**APEH – Acylamino-acid-releasing enzyme, Macaca fascicularis [A0A2K5VH05]**

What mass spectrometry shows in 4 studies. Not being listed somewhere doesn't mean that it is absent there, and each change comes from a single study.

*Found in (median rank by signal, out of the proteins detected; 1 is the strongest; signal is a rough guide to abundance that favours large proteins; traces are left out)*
• spinal cord  #1100 of 5200 (1 study)
• liver  #1300 of 4300 (1 study)
• sperm  #970 of 1500 (1 study)
• cerebral cortex  #2400 of 5300 (1 study)

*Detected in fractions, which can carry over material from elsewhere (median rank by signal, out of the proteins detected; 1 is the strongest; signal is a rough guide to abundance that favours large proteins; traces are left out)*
• cerebral cortex, synaptosomes  #1800 of 7900 (1 study)